**Bcl-2-related ovarian killer protein (Bok), Rattus norvegicus**

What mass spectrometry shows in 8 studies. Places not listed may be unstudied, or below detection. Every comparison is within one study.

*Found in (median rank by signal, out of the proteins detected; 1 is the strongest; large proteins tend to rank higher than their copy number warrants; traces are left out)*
kidney: rank 3000 of 7600 (2 studies, 2900 to 3200)
hippocampus: rank 3500 of 6800 (4 studies, 2400 to 4900)
glomerulus: rank 4200 of 6200 (1 study)

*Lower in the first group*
hippocampus of 8.5-month-old male rats | NHE6 knockout vs wild type | 1.7× (n=7)
membrane-enriched fraction of rat L6 myoblast cell line differentiated into myotubes | 7-day myotubes vs undifferentiated myoblasts | 1.9× (n=3)